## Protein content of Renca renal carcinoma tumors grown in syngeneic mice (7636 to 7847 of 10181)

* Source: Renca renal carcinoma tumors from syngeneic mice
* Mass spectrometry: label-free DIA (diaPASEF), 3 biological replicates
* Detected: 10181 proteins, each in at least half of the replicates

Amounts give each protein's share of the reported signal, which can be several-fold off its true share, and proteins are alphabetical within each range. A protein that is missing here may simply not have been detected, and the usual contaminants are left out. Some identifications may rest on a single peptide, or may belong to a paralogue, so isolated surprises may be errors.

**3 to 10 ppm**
Abcc10 (ATP-binding cassette sub-family C member 10); Adcy7 (Adenylate cyclase type 7); Adgrg1 (Adhesion G-protein coupled receptor G1); Afap1l1 (Actin filament-associated protein 1-like 1); Alas1 (5-aminolevulinate synthase, non-specific, mitochondrial); Alkbh7 (Alpha-ketoglutarate-dependent dioxygenase alkB homolog 7, mitochondrial); Ankrd49 (Ankyrin repeat domain-containing protein 49); Aoah (Acyloxyacyl hydrolase); Ap3b2 (AP-3 complex subunit beta-2); Apex2 (DNA-(apurinic or apyrimidinic site) endonuclease 2); Apobec1 (C->U-editing enzyme APOBEC-1); Arap3 (Arf-GAP with Rho-GAP domain, ANK repeat and PH domain-containing protein 3); Arid5b (AT-rich interactive domain-containing protein 5B); Arl6ip4 (ADP-ribosylation factor-like protein 6-interacting protein 4); Arv1 (Protein ARV1); Atg4d (Cysteine protease ATG4D); Atp1a3 (Sodium/potassium-transporting ATPase subunit alpha-3); Atp6v0a4 (V-type proton ATPase 116 kDa subunit a 4); Aurka (Aurora kinase A); Bap1 (Ubiquitin carboxyl-terminal hydrolase BAP1); Bclaf3 (BCLAF1 and THRAP3 family member 3); Bhlhe40 (Class E basic helix-loop-helix protein 40).
Bik (Bcl-2-interacting killer); Blnk (B-cell linker protein); Borcs8 (BLOC-1-related complex subunit 8); Btbd1 (BTB/POZ domain-containing protein 1); Bud23 (18S rRNA (guanine-N(7))-methyltransferase); Cbx6 (Chromobox protein homolog 6); Ccbe1 (Collagen and calcium-binding EGF domain-containing protein 1); Ccl12 (C-C motif chemokine 12); Cd5 (T-cell surface glycoprotein CD5); Cdan1 (Codanin-1); Cdnf (Cerebral dopamine neurotrophic factor); Cdyl (Chromodomain Y-like protein); Cep76 (Centrosomal protein of 76 kDa); Chd7 (Chromodomain-helicase-DNA-binding protein 7); Chic2 (Cysteine-rich hydrophobic domain-containing protein 2); Crabp1 (Cellular retinoic acid-binding protein 1); Crispld2 (Cysteine-rich secretory protein LCCL domain-containing 2); Cyb5d2 (Neuferricin); Daam2 (Disheveled-associated activator of morphogenesis 2); Dcaf15 (DDB1- and CUL4-associated factor 15); Ddx55 (ATP-dependent RNA helicase DDX55); Dennd11 (DENN domain-containing protein 11).
Dhx40 (Probable ATP-dependent RNA helicase DHX40); Dnah12 (Dynein axonemal heavy chain 12); Dock4 (Dedicator of cytokinesis protein 4); Dpp4 (Dipeptidyl peptidase 4); Dus1l (tRNA-dihydrouridine(16/17) synthase [NAD(P)(+)]-like); Dynll2 (Dynein light chain 2, cytoplasmic); Eapp (E2F-associated phosphoprotein); Ect2 (Protein ECT2); Eepd1 (Endonuclease/exonuclease/phosphatase family domain-containing protein 1); Eif1ad (Probable RNA-binding protein EIF1AD); Eif5a2 (Eukaryotic translation initiation factor 5A-2); Elf2 (ETS-related transcription factor Elf-2); Elk3 (ETS domain-containing protein Elk-3); Elof1 (Transcription elongation factor 1 homolog); Evc2 (Limbin); Exog (Nuclease EXOG, mitochondrial); F12 (Coagulation factor XII); F13b (Coagulation factor XIII B chain); F2r (Proteinase-activated receptor 1); Fam111a (Serine protease FAM111A); Fanca (Fanconi anemia group A protein homolog); Fbxo11 (F-box only protein 11).
Fcn2 (Ficolin-2); Fmod (Fibromodulin); Fpr1 (fMet-Leu-Phe receptor); Fsaf1 (40S small subunit processome assembly factor 1); Gas2 (Growth arrest-specific protein 2); Gna12 (Guanine nucleotide-binding protein subunit alpha-12); Gp5 (Platelet glycoprotein V); Gpc4 (Glypican-4); Gpr34 (Probable G-protein coupled receptor 34); Gzma (Granzyme A); Hivep2 (Transcription factor HIVEP2); Hlcs (Biotin--protein ligase); Hmgn5 (High mobility group nucleosome-binding domain-containing protein 5); Hoxd8 (Homeobox protein Hox-D8); Hs3st2 (Heparan sulfate glucosamine 3-O-sulfotransferase 2); Ing4 (Inhibitor of growth protein 4); Ing5 (Inhibitor of growth protein 5); Inpp4a (Inositol polyphosphate-4-phosphatase type I A); Inpp5f (Phosphatidylinositide phosphatase SAC2); Ip6k1 (Inositol hexakisphosphate kinase 1); Ipmk (Inositol polyphosphate multikinase); Ireb2 (Iron-responsive element-binding protein 2).
Itga9 (Integrin alpha-9); Itih5 (Inter-alpha-trypsin inhibitor heavy chain H5); Khnyn (Protein KHNYN); Kif18a (Kinesin-like protein KIF18A); L3hypdh (Trans-L-3-hydroxyproline dehydratase); Lin54 (Protein lin-54 homolog); Lin9 (Protein lin-9 homolog); Lipt1 (Lipoyl amidotransferase LIPT1, mitochondrial); Lrr1 (Leucine-rich repeat protein 1); Macrod1 (ADP-ribose glycohydrolase MACROD1); Magi1 (Membrane-associated guanylate kinase, WW and PDZ domain-containing protein 1); Mcrip2 (MAPK regulated corepressor interacting protein 2); Mea1 (Male-enhanced antigen 1); Med12 (Mediator of RNA polymerase II transcription subunit 12); Mettl25b (Methyltransferase-like protein 25B); Mgat4a (Alpha-1,3-mannosyl-glycoprotein 4-beta-N-acetylglucosaminyltransferase A); Micu2 (Calcium uptake protein 2, mitochondrial); Mras (Ras-related protein M-Ras); Mrfap1 (MORF4 family-associated protein 1); Msh3 (DNA mismatch repair protein Msh3); Mtfr1 (Mitochondrial fission regulator 1); Myct1 (Myc target protein 1).
Myl3 (Myosin light chain 3); Myorg (Myogenesis-regulating glycosidase); N4bp1 (NEDD4-binding protein 1); Nat9 (Alpha/beta-tubulin-N-acetyltransferase 9); Ndufa4l2 (NADH dehydrogenase [ubiquinone] 1 alpha subcomplex subunit 4-like 2); Nek4 (Serine/threonine-protein kinase Nek4); Noct (Nocturnin); Nos3 (Nitric oxide synthase 3); Nprl3 (GATOR1 complex protein NPRL3); Nudt1 (Oxidized purine nucleoside triphosphate hydrolase); Nudt13 (NAD(P)H pyrophosphatase NUDT13, mitochondrial); Orc6 (Origin recognition complex subunit 6); P01638 (Ig kappa chain V-V region L6); P01741 (Ig heavy chain V region); P2ry13 (P2Y purinoceptor 13); Paqr3 (Progestin and adipoQ receptor family member 3); Pdzd7 (PDZ domain-containing protein 7); Pgm5 (Phosphoglucomutase-like protein 5); Phf20l1 (PHD finger protein 20-like protein 1); Phlda3 (Pleckstrin homology-like domain family A member 3); Pigm (GPI alpha-1,4-mannosyltransferase I, catalytic subunit); Plekha7 (Pleckstrin homology domain-containing family A member 7).
Plscr4 (Phospholipid scramblase 4); Pof1b (Protein POF1B); Polr3h (DNA-directed RNA polymerase III subunit RPC8); Prl7d1 (Prolactin-7D1); Prmt6 (Protein arginine N-methyltransferase 6); Prmt9 (Protein arginine N-methyltransferase 9); Prorp (Mitochondrial ribonuclease P catalytic subunit); Prr14 (Proline-rich protein 14); Psd4 (PH and SEC7 domain-containing protein 4); Ptgfrn (Prostaglandin F2 receptor negative regulator); Ptms (Parathymosin); Ptprs (Receptor-type tyrosine-protein phosphatase S); Pwwp3a (PWWP domain-containing DNA repair factor 3A); Rab11a (Ras-related protein Rab-11A); Rab19 (Ras-related protein Rab-19); Rad52 (DNA repair protein RAD52 homolog); Rap1gap2 (Rap1 GTPase-activating protein 2); Rapgef2 (Rap guanine nucleotide exchange factor 2); Rarb (Retinoic acid receptor beta); Rilpl1 (RILP-like protein 1); Rnf149 (E3 ubiquitin-protein ligase RNF149); Rnf220 (E3 ubiquitin-protein ligase Rnf220).
Rnf34 (E3 ubiquitin-protein ligase RNF34); Rngtt (mRNA-capping enzyme); Rps6ka5 (Ribosomal protein S6 kinase alpha-5); Rttn (Rotatin); S1pr2 (Sphingosine 1-phosphate receptor 2); Sav1 (Protein salvador homolog 1); Setd2 (Histone-lysine N-methyltransferase SETD2); Sgsm3 (Small G protein signaling modulator 3); Shld1 (Shieldin complex subunit 1); Sirt7 (NAD-dependent protein deacetylase sirtuin-7); Skt (Sickle tail protein); Slc16a12 (Monocarboxylate transporter 12); Slc25a31 (ADP/ATP translocase 4); Slc7a4 (Cationic amino acid transporter 4); Smtn (Smoothelin); Snapc3 (snRNA-activating protein complex subunit 3); Sos2 (Son of sevenless homolog 2); Ssbp2 (Single-stranded DNA-binding protein 2); Sugp2 (SURP and G-patch domain-containing protein 2); Tab3 (TGF-beta-activated kinase 1 and MAP3K7-binding protein 3); Tbx4 (T-box transcription factor TBX4); Tctn1 (Tectonic-1).
Tgfbr2 (TGF-beta receptor type-2); Thap11 (THAP domain-containing protein 11); Tlr5 (Toll-like receptor 5); Tm2d2 (TM2 domain-containing protein 2); Tmem107 (Transmembrane protein 107); Tmem175 (Endosomal/lysosomal proton channel TMEM175); Tmem184c (Transmembrane protein 184C); Tmem260 (Protein O-mannosyl-transferase TMEM260); Tnfaip8l1 (Tumor necrosis factor alpha-induced protein 8-like protein 1); Tnks (Poly [ADP-ribose] polymerase tankyrase-1); Tpk1 (Thiamine pyrophosphokinase 1); Traf1 (TNF receptor-associated factor 1); Traf4 (TNF receptor-associated factor 4); Trmt13 (tRNA:m(4)X modification enzyme TRM13 homolog); Txnl4b (Thioredoxin-like protein 4B); Uaca (Uveal autoantigen with coiled-coil domains and ankyrin repeats); Ubtd2 (Ubiquitin domain-containing protein 2); Unkl (Putative E3 ubiquitin-protein ligase UNKL); Usp18 (Ubl carboxyl-terminal hydrolase 18); Uvssa (UV-stimulated scaffold protein A); Vcam1 (Vascular cell adhesion protein 1); Vill (Villin-like protein).
Vmac (Vimentin-type intermediate filament-associated coiled-coil protein); Vnn1 (Pantetheinase); Wdr62 (WD repeat-containing protein 62); Wrap53 (Telomerase Cajal body protein 1); Xpr1 (Solute carrier family 53 member 1); Yipf2 (Protein YIPF2); Zbtb33 (Transcriptional regulator Kaiso); Zbtb45 (Zinc finger and BTB domain-containing protein 45); Zbtb7b (Zinc finger and BTB domain-containing protein 7B); Zfand2b (AN1-type zinc finger protein 2B); Zhx3 (Zinc fingers and homeoboxes protein 3); Zmym3 (Zinc finger MYM-type protein 3); Znf280d (Zinc finger protein 280D); Znf503 (Zinc finger protein 503).